## Homo sapiens Achaete-scute homolog 1 (ASCL1)

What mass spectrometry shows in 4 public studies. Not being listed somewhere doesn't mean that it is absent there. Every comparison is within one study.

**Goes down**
ONECUT2 induction with doxycycline vs uninduced, in human NCI-H510 small cell lung cancer cells with doxycycline-inducible ONECUT2: 1.7x (n=4)
compound T (48 h) vs DMSO, in human NCI-H660 cells: 3.3x (n=3)
differentiated vs undifferentiated, wild type, in human SH-SY5Y neuroblastoma cells: quantified only in Undiff WT (n=3)

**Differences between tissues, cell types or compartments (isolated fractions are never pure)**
CD44-negative GLAST-negative oligodendrocyte-like cells vs CD44-positive GLAST-positive astrocyte-like cells, in sorted cells of the IDH1-mutant astrocytoma-derived line LGG275 after growth factor withdrawal: quantified only in oligodendrocyte-like (n=3)